**Caenorhabditis elegans Uncharacterized protein B0495.9 (B0495.9)**

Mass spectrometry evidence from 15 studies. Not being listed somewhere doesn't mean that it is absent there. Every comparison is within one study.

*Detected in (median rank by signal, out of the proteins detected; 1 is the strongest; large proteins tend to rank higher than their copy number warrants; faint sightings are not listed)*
whole body	#1600 of 5200 (6 studies, 1100 to 2700)
whole organism	#2100 of 5100 (3 studies, 860 to 2500)
whole animal	#2300 of 5500 (2 studies, 1800 to 2900)
L4 larva	#2500 of 6000 (1 study)
young adult	#2700 of 5200 (2 studies, 2700 to 2800)
larva	#2200 of 3300 (1 study)

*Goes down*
added Sip1 vs no added chaperone — insoluble fraction of lysate from non-synchronized hsp-17 deletion Caenorhabditis elegans heated at 37 °C — 2.8x (n=4)